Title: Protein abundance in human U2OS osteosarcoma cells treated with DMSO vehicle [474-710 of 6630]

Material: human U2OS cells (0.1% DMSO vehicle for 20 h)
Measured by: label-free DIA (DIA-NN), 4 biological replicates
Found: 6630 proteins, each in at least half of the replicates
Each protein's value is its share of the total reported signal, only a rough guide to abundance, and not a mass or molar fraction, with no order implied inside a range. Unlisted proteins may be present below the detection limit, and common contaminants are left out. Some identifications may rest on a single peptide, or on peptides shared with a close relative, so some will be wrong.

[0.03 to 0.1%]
AARS1
ACAA2
ACAT2
ACO2
ACTA1
ACTR3
ADH5
ADSL
AHSA1
AIMP2
AK2
AKR1A1
AP2A1
AP2B1
AP2M1
APEH
APMAP
APRT
ARL6IP5
ARPC1B
ARPC2
ARPC4
ASS1
ATIC
ATP1B1
ATP5PO
BCLAF1
BUB3
CAVIN1
CD9
CHMP1A
CHMP4B
CHORDC1
CNP
CNPY3
COPB2
COX6B1
CPSF6
CRYAB
CSRP1
CSTB
CUTA
DBI
DDB1
DDX39B
DEK
DHX15
DNAJA1
DPP3
DPP9
DPYSL3
DTYMK
DYNC1H1
EIF2S3
EIF3A
EIF3D
EIF3F
EIF3K
EIF3L
EIF5
EIF5B
ELAVL1
EPB41L2
ESD
FAU
FHL2
FKBP10
GART
GBA1
GDI1
GLRX3
GRSF1
HCFC1
HDLBP
HM13
HMGB3
HMGCS1
HNRNPC
HNRNPUL1
HSD17B10
HSPH1
HYOU1
IARS1
IPO9
KARS1
KHSRP
KPNA2
LARS1
LMAN1
LMCD1
MAP2K2
MAP3K2
MCM2
MCM4
MCM6
MCTS1
MDC1
MICOS10
MPST
MTPAP
NARS1
NDUFA4
NME2
NUP153
OLA1
OTUB1
PAFAH1B3
PCMT1
PDHX
PDLIM4
PDLIM7
PEPD
PFAS
PFDN5
PGRMC1
PITPNB
PLIN3
PLP2
PPM1G
PPP1CB
PSMA3
PSMA6
PSMB1
PSMB4
PSMB5
PSMC5
PSMD13
RAB5C
RAB7A
RAC1
RBM12
RBM14
RBM8A
RBP1
RCC2
RHOA
RHOC
RNH1
RPA2
RPL18A
RPL30
RPS27
RTCB
RTRAF
SARNP
SARS1
SEPTIN9
SH3BGRL
SHROOM3
SLC7A5
SMARCAD1
SNRPA
SPCS3
SPTBN1
SRSF1
STRAP
SUCLG1
SUGT1
TFAM
TFG
THRAP3
TMED9
TMEM109
TMPO
TRAP1
TTYH3
TXNDC17
TXNRD1
U2AF1
UBE2L3
UBE2V1
UBE2V2
UBE2Z
UFD1
UQCRC1
USP14
VASP
VPS26A
VPS4A
YBX3

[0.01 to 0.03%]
ACADVL
ACSL3
AIMP1
ARCN1
ARPC5
ATP1B3
ATP5MK
CAD
CSDE1
CYC1
DLST
ECI1
EEF1A2
EIF3I
FDXR
GALE
GALNT2
GNAI3
GRB2
IMMT
IPO7
IST1
LBR
NCS1
NUDT21
NUP50
OAT
PDHB
PGM1
PPP1CA
PRRC1
PSMD3
PSMD7
QPRT
RAB10
RBM39
RUVBL1
SAR1A
SEC61A1
SEC61B
SEPTIN11
SF3B2
SPTAN1
SRP9
STK39
TBCA
TM9SF3
TOMM70
TP53I3
TRIM28
TRNT1
TSN
U2AF2
UBE2K
UBL5
VTA1
XPO1